# DE 20:5

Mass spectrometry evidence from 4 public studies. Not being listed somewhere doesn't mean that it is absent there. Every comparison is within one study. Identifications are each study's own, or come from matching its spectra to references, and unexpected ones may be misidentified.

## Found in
  blood plasma (Homo sapiens)	1 study
  HT-1080 cells (Homo sapiens)	1 study
  heart ventricle (Mus musculus)	1 study
  blood plasma (Mus musculus)	1 study

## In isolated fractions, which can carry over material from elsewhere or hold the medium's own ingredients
  kidney cortex, mitochondria (Rattus norvegicus)	1 study

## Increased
  ventricles of 26-week-old female mice | alkylglycerol diet vs standard chow, in dilated cardiomyopathy | 7.5-fold (n=7)

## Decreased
  blood plasma of 26-week-old female mice | alkylglycerol diet vs standard chow, in dilated cardiomyopathy | 4.5-fold (n=7)
  blood plasma of 26-week-old female mice | alkylglycerol diet vs standard chow, in non-transgenic mice | 3.6-fold (n=11)